Cavia porcellus Uncharacterized protein (CRTAP) [A0A286XKZ9]

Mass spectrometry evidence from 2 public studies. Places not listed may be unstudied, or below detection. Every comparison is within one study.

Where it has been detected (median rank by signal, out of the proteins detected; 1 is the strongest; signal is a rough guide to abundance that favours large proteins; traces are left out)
• sclera	no. 970 of 6100 (1 study)
• choroid	no. 1800 of 6700 (1 study)

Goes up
• left ventricle free wall of guinea pig hearts; aortic constriction plus isoproterenol heart failure vs sham control: 1.6-fold (n=4)